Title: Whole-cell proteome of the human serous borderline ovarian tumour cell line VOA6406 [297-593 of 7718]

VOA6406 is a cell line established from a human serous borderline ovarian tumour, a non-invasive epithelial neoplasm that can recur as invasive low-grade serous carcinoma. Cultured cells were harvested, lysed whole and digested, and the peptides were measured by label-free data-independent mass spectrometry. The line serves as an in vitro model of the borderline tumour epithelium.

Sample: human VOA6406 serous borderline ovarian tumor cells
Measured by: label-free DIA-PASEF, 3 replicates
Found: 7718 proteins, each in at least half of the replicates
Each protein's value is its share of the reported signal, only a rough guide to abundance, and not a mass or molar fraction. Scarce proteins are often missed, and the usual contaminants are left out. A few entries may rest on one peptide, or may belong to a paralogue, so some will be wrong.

gene,description,abundance (%)
RAD23B,UV excision repair protein RAD23 homolog B,0.06
ARHGDIA,Rho GDP-dissociation inhibitor 1,0.06
PPIF,"Peptidyl-prolyl cis-trans isomerase F, mitochondrial",0.06
SERBP1,SERPINE1 mRNA-binding protein 1,0.06
PRDX3,"Thioredoxin-dependent peroxide reductase, mitochondrial",0.059
LCP1,Plastin-2,0.059
RARS1,"Arginine--tRNA ligase, cytoplasmic",0.059
NSFL1C,NSFL1 cofactor p47,0.059
SRM,Spermidine synthase,0.059
ACADVL,"Very long-chain specific acyl-CoA dehydrogenase, mitochondrial",0.059
IARS1,"Isoleucine--tRNA ligase, cytoplasmic",0.059
CCT5,T-complex protein 1 subunit epsilon,0.059
TXNRD1,"Thioredoxin reductase 1, cytoplasmic",0.059
DNAJA1,DnaJ homolog subfamily A member 1,0.058
ARPC3,Actin-related protein 2/3 complex subunit 3,0.058
AK3,"GTP:AMP phosphotransferase AK3, mitochondrial",0.058
ESD,S-formylglutathione hydrolase,0.058
NAP1L1,Nucleosome assembly protein 1-like 1,0.058
CCT6A,T-complex protein 1 subunit zeta,0.058
RAB5C,Ras-related protein Rab-5C,0.057
COX5A,"Cytochrome c oxidase subunit 5A, mitochondrial",0.057
RPL29,Large ribosomal subunit protein eL29,0.057
RNH1,Ribonuclease inhibitor,0.057
FASN,Fatty acid synthase,0.057
GLUD1,"Glutamate dehydrogenase 1, mitochondrial",0.057
CSE1L,Exportin-2,0.056
CNDP2,Cytosolic non-specific dipeptidase,0.056
TBCA,Tubulin-specific chaperone A,0.056
PAFAH1B1,Platelet-activating factor acetylhydrolase IB subunit beta,0.056
LMNB2,Lamin-B2,0.056
MVP,Major vault protein,0.056
GLOD4,Glyoxalase domain-containing protein 4,0.055
GOT2,"Aspartate aminotransferase, mitochondrial",0.055
ANXA7,Annexin A7,0.055
SRSF1,Serine/arginine-rich splicing factor 1,0.055
LGALS3BP,Galectin-3-binding protein,0.055
NCEH1,Neutral cholesterol ester hydrolase 1,0.054
SUMO1,Small ubiquitin-related modifier 1,0.054
TKT,Transketolase,0.054
RAB28,Ras-related protein Rab-28,0.054
RUVBL1,RuvB-like 1,0.054
UQCRC2,"Cytochrome b-c1 complex subunit 2, mitochondrial",0.054
GSTP1,Glutathione S-transferase P,0.054
APEX1,DNA repair nuclease/redox regulator APEX1,0.054
PSMA4,Proteasome subunit alpha type-4,0.053
RAB1A,Ras-related protein Rab-1A,0.053
RPL13A,Large ribosomal subunit protein uL13,0.053
RPL11,Large ribosomal subunit protein uL5,0.053
RTN4,Reticulon-4,0.053
TMA7,Translation machinery-associated protein 7,0.053
DPY30,Protein dpy-30 homolog,0.053
YWHAB,14-3-3 protein beta/alpha,0.053
RPL23,Large ribosomal subunit protein uL14,0.052
PARP1,Poly [ADP-ribose] polymerase 1,0.052
PPP1CA,Serine/threonine-protein phosphatase PP1-alpha catalytic subunit,0.052
TSTD1,Thiosulfate:glutathione sulfurtransferase,0.052
ACOT7,Cytosolic acyl coenzyme A thioester hydrolase,0.052
RPS12,Small ribosomal subunit protein eS12,0.052
COPB1,Coatomer subunit beta,0.051
TUBA8,Tubulin alpha-8 chain,0.051
RBM39,RNA-binding protein 39,0.051
RAB11B,Ras-related protein Rab-11B,0.051
ACLY,ATP-citrate synthase,0.051
NNMT,Nicotinamide N-methyltransferase,0.051
SRSF2,Serine/arginine-rich splicing factor 2,0.051
PAICS,Bifunctional phosphoribosylaminoimidazole carboxylase/phosphoribosylaminoimidazole succinocarboxamide synthetase,0.051
RPLP0,Large ribosomal subunit protein uL10,0.051
IGF2BP2,Insulin-like growth factor 2 mRNA-binding protein 2,0.05
CYCS,Cytochrome c,0.05
CALU,Calumenin,0.05
CDV3,Protein CDV3 homolog,0.05
ETFA,"Electron transfer flavoprotein subunit alpha, mitochondrial",0.05
FARSB,Phenylalanine--tRNA ligase beta subunit,0.049
ACTN1,Alpha-actinin-1,0.049
ERH,Enhancer of rudimentary homolog,0.049
ETFB,Electron transfer flavoprotein subunit beta,0.049
PRMT1,Protein arginine N-methyltransferase 1,0.049
HSPA1A,Heat shock 70 kDa protein 1A,0.049
TSN,Translin,0.049
KATNAL2,Katanin p60 ATPase-containing subunit A-like 2,0.049
PSMD2,26S proteasome non-ATPase regulatory subunit 2,0.049
CKAP4,Cytoskeleton-associated protein 4,0.049
CS,"Citrate synthase, mitochondrial",0.049
CFL1,Cofilin-1,0.049
ATP5F1C,"ATP synthase F(1) complex subunit gamma, mitochondrial",0.049
MTHFD1,"C-1-tetrahydrofolate synthase, cytoplasmic",0.049
RBBP4,Histone-binding protein RBBP4,0.049
CAPZA2,F-actin-capping protein subunit alpha-2,0.049
KARS1,Lysine--tRNA ligase,0.049
UBE2I,SUMO-conjugating enzyme UBC9,0.049
RPL34,Large ribosomal subunit protein eL34,0.049
CAV1,Caveolin-1,0.049
PPP2R1A,Serine/threonine-protein phosphatase 2A 65 kDa regulatory subunit A alpha isoform,0.048
DUT,"Deoxyuridine 5'-triphosphate nucleotidohydrolase, mitochondrial",0.048
CTNND1,Catenin delta-1,0.048
LPP,Lipoma-preferred partner,0.048
SCRN1,Secernin-1,0.048
API5,Apoptosis inhibitor 5,0.048
RANGAP1,Ran GTPase-activating protein 1,0.048
PSMD6,26S proteasome non-ATPase regulatory subunit 6,0.048
RPL9,Large ribosomal subunit protein uL6,0.048
TIAL1,Nucleolysin TIAR,0.048
NOP2,28S rRNA (cytosine(4447)-C(5))-methyltransferase,0.048
VAMP3,Vesicle-associated membrane protein 3,0.048
UBE2N,Ubiquitin-conjugating enzyme E2 N,0.048
HMGB3,High mobility group protein B3,0.048
FDPS,Farnesyl pyrophosphate synthase,0.048
ARF5,ADP-ribosylation factor 5,0.047
EIF5A,Eukaryotic translation initiation factor 5A-1,0.047
MYOF,Myoferlin,0.047
TLN1,Talin-1,0.047
ANP32B,Acidic leucine-rich nuclear phosphoprotein 32 family member B,0.047
PDLIM7,PDZ and LIM domain protein 7,0.047
PUF60,Poly(U)-binding-splicing factor PUF60,0.047
ETF1,Eukaryotic peptide chain release factor subunit 1,0.047
ARCN1,Coatomer subunit delta,0.047
CAVIN1,Caveolae-associated protein 1,0.047
DYNC1H1,Cytoplasmic dynein 1 heavy chain 1,0.047
AK2,"Adenylate kinase 2, mitochondrial",0.047
FUBP1,Far upstream element-binding protein 1,0.046
SRRM2,Serine/arginine repetitive matrix protein 2,0.046
G3BP1,Ras GTPase-activating protein-binding protein 1,0.046
U2AF1,Splicing factor U2AF 35 kDa subunit,0.046
CTSD,Cathepsin D,0.046
RPL37A,Large ribosomal subunit protein eL43,0.046
ACTR3,Actin-related protein 3,0.046
EMD,Emerin,0.046
RACK1,Small ribosomal subunit protein RACK1,0.045
HLA-A,"HLA class I histocompatibility antigen, A alpha chain",0.045
EIF3K,Eukaryotic translation initiation factor 3 subunit K,0.045
RHOA,Transforming protein RhoA,0.045
PSMC4,26S proteasome regulatory subunit 6B,0.045
SNRNP70,U1 small nuclear ribonucleoprotein 70 kDa,0.044
PSMA5,Proteasome subunit alpha type-5,0.044
CAP1,Adenylyl cyclase-associated protein 1,0.044
SFN,14-3-3 protein sigma,0.044
AKR1B1,Aldo-keto reductase family 1 member B1,0.044
NHERF1,Na(+)/H(+) exchange regulatory cofactor NHE-RF1,0.044
CORO1A,Coronin-1A,0.044
DDT,D-dopachrome decarboxylase,0.044
AHNAK2,Protein AHNAK2,0.044
LMNB1,Lamin-B1,0.044
DNAJA2,DnaJ homolog subfamily A member 2,0.044
MRPL12,Large ribosomal subunit protein bL12m,0.044
RPL7A,Large ribosomal subunit protein eL8,0.043
POLR1E,DNA-directed RNA polymerase I subunit RPA49,0.043
MAT2A,S-adenosylmethionine synthase isoform type-2,0.043
CAST,Calpastatin,0.043
RPL21,Large ribosomal subunit protein eL21,0.043
RPL35A,Large ribosomal subunit protein eL33,0.043
HNRNPD,Heterogeneous nuclear ribonucleoprotein D0,0.043
PSMB6,Proteasome subunit beta type-6,0.043
NDUFA4,Cytochrome c oxidase subunit NDUFA4,0.043
SUGT1,Protein SGT1 homolog,0.043
TUBA1A,Tubulin alpha-1A chain,0.043
CACYBP,Calcyclin-binding protein,0.043
PFN2,Profilin-2,0.043
MTDH,Protein LYRIC,0.043
ACSL3,Fatty acid CoA ligase Acsl3,0.042
SUB1,Activated RNA polymerase II transcriptional coactivator p15,0.042
DARS1,"Aspartate--tRNA ligase, cytoplasmic",0.042
HCCS,Holocytochrome c-type synthase,0.042
HADHB,"Trifunctional enzyme subunit beta, mitochondrial",0.042
EIF3H,Eukaryotic translation initiation factor 3 subunit H,0.042
COL1A1,Collagen alpha-1(I) chain,0.042
EIF3F,Eukaryotic translation initiation factor 3 subunit F,0.042
UQCRC1,"Cytochrome b-c1 complex subunit 1, mitochondrial",0.042
NARS1,"Asparagine--tRNA ligase, cytoplasmic",0.042
SRSF3,Serine/arginine-rich splicing factor 3,0.042
CANX,Calnexin,0.042
LIN7C,Protein lin-7 homolog C,0.042
UBE2K,Ubiquitin-conjugating enzyme E2 K,0.042
EFHD2,EF-hand domain-containing protein D2,0.042
GMPS,GMP synthase [glutamine-hydrolyzing],0.041
RALB,Ras-related protein Ral-B,0.041
EIF3I,Eukaryotic translation initiation factor 3 subunit I,0.041
CPNE3,Copine-3,0.041
EIF2S3,Eukaryotic translation initiation factor 2 subunit 3,0.041
AK1,Adenylate kinase isoenzyme 1,0.041
RPL38,Large ribosomal subunit protein eL38,0.041
NIPSNAP2,Protein NipSnap homolog 2,0.041
COPZ1,Coatomer subunit zeta-1,0.041
WARS1,"Tryptophan--tRNA ligase, cytoplasmic",0.04
PSMC2,26S proteasome regulatory subunit 7,0.04
CAPN1,Calpain-1 catalytic subunit,0.04
SPTLC1,Serine palmitoyltransferase 1,0.04
UBE2M,NEDD8-conjugating enzyme Ubc12,0.04
MSN,Moesin,0.04
COX7A2,"Cytochrome c oxidase subunit 7A2, mitochondrial",0.04
RBM22,Pre-mRNA-splicing factor RBM22,0.04
DTYMK,Thymidylate kinase,0.04
POTEI,POTE ankyrin domain family member I,0.04
PRKCSH,Glucosidase 2 subunit beta,0.04
PGAM1,Phosphoglycerate mutase 1,0.04
H3-3A,Histone H3.3,0.039
FABP5,Fatty acid-binding protein 5,0.039
ARF1,ADP-ribosylation factor 1,0.039
PDAP1,28 kDa heat- and acid-stable phosphoprotein,0.039
RPS17,Small ribosomal subunit protein eS17,0.039
SEC22B,Vesicle-trafficking protein SEC22b,0.039
ATOX1,Copper transport protein ATOX1,0.039
PODXL,Podocalyxin,0.039
EIF6,Eukaryotic translation initiation factor 6,0.039
SNRPA1,U2 small nuclear ribonucleoprotein A',0.039
ARPC5,Actin-related protein 2/3 complex subunit 5,0.039
RIPK2,Receptor-interacting serine/threonine-protein kinase 2,0.039
PRDX4,Peroxiredoxin-4,0.039
PSMC3,26S proteasome regulatory subunit 6A,0.039
BUB3,Mitotic checkpoint protein BUB3,0.039
CDC42,Cell division control protein 42 homolog,0.039
DDAH1,"N(G),N(G)-dimethylarginine dimethylaminohydrolase 1",0.039
YWHAH,14-3-3 protein eta,0.039
GET3,ATPase GET3,0.039
FUBP3,Far upstream element-binding protein 3,0.039
NSUN2,RNA cytosine C(5)-methyltransferase NSUN2,0.038
EPB41L2,Band 4.1-like protein 2,0.038
THRAP3,Thyroid hormone receptor-associated protein 3,0.038
BSG,Basigin,0.038
SRRT,Serrate RNA effector molecule homolog,0.038
PSMC6,26S proteasome regulatory subunit 10B,0.038
UQCRB,Cytochrome b-c1 complex subunit 7,0.038
NOLC1,Nucleolar and coiled-body phosphoprotein 1,0.038
REEP5,Receptor expression-enhancing protein 5,0.038
NPEPPS,Puromycin-sensitive aminopeptidase,0.038
EDF1,Endothelial differentiation-related factor 1,0.038
OCIAD1,OCIA domain-containing protein 1,0.038
SF1,Splicing factor 1,0.038
HNRNPA3,Heterogeneous nuclear ribonucleoprotein A3,0.038
PHB2,Prohibitin-2,0.038
CDK1,Cyclin-dependent kinase 1,0.038
RBM8A,RNA-binding protein 8A,0.038
BLVRA,Biliverdin reductase A,0.038
PIN1,Peptidyl-prolyl cis-trans isomerase NIMA-interacting 1,0.037
FDXR,"NADPH:adrenodoxin oxidoreductase, mitochondrial",0.037
PFAS,Phosphoribosylformylglycinamidine synthase,0.037
PSMD13,26S proteasome non-ATPase regulatory subunit 13,0.037
CSTB,Cystatin-B,0.037
H2AZ1/H2AZ2,Histone H2A.Z,0.037
EIF3E,Eukaryotic translation initiation factor 3 subunit E,0.037
RPS14,Small ribosomal subunit protein uS11,0.037
MAGOH,Protein mago nashi homolog,0.037
CAV2,Caveolin-2,0.037
GLS2,"Glutaminase liver isoform, mitochondrial",0.037
CYB5B,Cytochrome b5 type B,0.037
GART,Trifunctional purine biosynthetic protein adenosine-3,0.036
SSB,Lupus La protein,0.036
GSS,Glutathione synthetase,0.036
TMX1,Thioredoxin-related transmembrane protein 1,0.036
SUCLG1,"Succinate--CoA ligase [ADP/GDP-forming] subunit alpha, mitochondrial",0.036
DYNLRB1,Dynein light chain roadblock-type 1,0.036
HSP90AB4P,Putative heat shock protein HSP 90-beta 4,0.036
GLRX,Glutaredoxin-1,0.036
FKBP3,Peptidyl-prolyl cis-trans isomerase FKBP3,0.036
SQOR,"Sulfide:quinone oxidoreductase, mitochondrial",0.036
HMGB2,High mobility group protein B2,0.036
CAND1,Cullin-associated NEDD8-dissociated protein 1,0.036
ST13,Hsc70-interacting protein,0.036
SOD2,"Superoxide dismutase [Mn], mitochondrial",0.036
RPL24,Large ribosomal subunit protein eL24,0.036
ALCAM,CD166 antigen,0.036
MKI67,Proliferation marker protein Ki-67,0.036
YBX3,Y-box-binding protein 3,0.036
FKBP4,Peptidyl-prolyl cis-trans isomerase FKBP4,0.036
RNASET2,Ribonuclease T2,0.035
COL18A1,Collagen alpha-1(XVIII) chain,0.035
HDGF,Hepatoma-derived growth factor,0.035
TRIR,Telomerase RNA component interacting RNase,0.035
PSMD5,26S proteasome non-ATPase regulatory subunit 5,0.035
TRIP13,Pachytene checkpoint protein 2 homolog,0.035
SQSTM1,Sequestosome-1,0.035
PSMA3,Proteasome subunit alpha type-3,0.035
B2M,Beta-2-microglobulin,0.035
KPNA4,Importin subunit alpha-3,0.035
CCT2,T-complex protein 1 subunit beta,0.035
TWF1,Twinfilin-1,0.035
UBA1,Ubiquitin-like modifier-activating enzyme 1,0.035
YWHAE,14-3-3 protein epsilon,0.035
PYGB,"Glycogen phosphorylase, brain form",0.035
NIBAN2,Protein Niban 2,0.035
VCP,Transitional endoplasmic reticulum ATPase,0.035
MCM5,DNA replication licensing factor MCM5,0.034
TXNDC12,Thioredoxin domain-containing protein 12,0.034
TOP1,DNA topoisomerase 1,0.034
APEH,Acylamino-acid-releasing enzyme,0.034
ANXA3,Annexin A3,0.034
PSMA1,Proteasome subunit alpha type-1,0.034
SARNP,SAP domain-containing ribonucleoprotein,0.034
SND1,Staphylococcal nuclease domain-containing protein 1,0.034
LPCAT1,Lysophosphatidylcholine acyltransferase 1,0.034
OTUB1,Ubiquitin thioesterase OTUB1,0.034
SRSF10,Serine/arginine-rich splicing factor 10,0.034
TXNDC17,Thioredoxin domain-containing protein 17,0.034
NUCB1,Nucleobindin-1,0.034
GDA,Guanine deaminase,0.034
MCM3,DNA replication licensing factor MCM3,0.034
GRHPR,Glyoxylate reductase/hydroxypyruvate reductase,0.033
FAM162A,Protein FAM162A,0.033